Caenorhabditis elegans snx-3 (PX domain-containing protein)

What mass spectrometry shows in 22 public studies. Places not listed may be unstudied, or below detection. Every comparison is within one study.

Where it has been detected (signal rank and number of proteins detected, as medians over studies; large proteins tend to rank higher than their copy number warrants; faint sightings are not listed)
- whole body	#1000 of 5100 (5 studies, 740 to 1200)
- whole organism	#1000 of 3800 (7 studies, 320 to 3100)
- whole animal	#1100 of 4700 (4 studies, 740 to 2000)
- gonad	#880 of 2500 (1 study)
- embryo	#830 of 1900 (1 study)
- dauer larva	#1100 of 3100 (1 study)
- larva	#1100 of 3300 (1 study)
- young adult	#1700 of 5200 (2 studies, 1400 to 2000)
- whole worm	#960 of 1400 (1 study)
- intestine	#1300 of 2100 (1 study)

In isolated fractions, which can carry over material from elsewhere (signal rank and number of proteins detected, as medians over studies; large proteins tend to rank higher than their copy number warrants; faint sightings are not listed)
- whole-animal lysate, soluble fraction	#990 of 4000 (1 study)

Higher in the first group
- soluble fraction of lysate from non-synchronized hsp-17 deletion Caenorhabditis elegans heated at 37 °C | added Sip1 vs no added chaperone | 1.5x (n=4)
- 1-day-old adult Caenorhabditis elegans sek-1 mutant worms | cisplatin (300 ug/ml, 6 h) vs untreated, in sek-1 mutants | 1.4x (n=4)

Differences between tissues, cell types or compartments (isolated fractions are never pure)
- Caenorhabditis elegans | gonad vs intestine, single-worm tissue | 2.6x higher (n=6)